**Transcription initiation factor TFIID subunit 7-like (Taf7l), Mus musculus**

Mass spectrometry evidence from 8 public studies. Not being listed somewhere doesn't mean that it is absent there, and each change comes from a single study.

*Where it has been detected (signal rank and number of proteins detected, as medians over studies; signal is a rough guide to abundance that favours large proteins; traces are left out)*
testis  #1800 of 7800 (4 studies, 1400 to 3000)
round spermatids  #1600 of 5200 (1 study)
spermatogonia  #2400 of 4600 (1 study)
embryonic stem cells  #4900 of 7200 (1 study)

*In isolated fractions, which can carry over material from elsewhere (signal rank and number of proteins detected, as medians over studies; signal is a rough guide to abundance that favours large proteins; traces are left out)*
leptotene/zygotene spermatocytes, chromatin  #480 of 1700 (1 study)

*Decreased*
retinoic acid (36 h) vs untreated — in vitro cultured undifferentiated spermatogonia from mouse testis — 1.4× (n=3)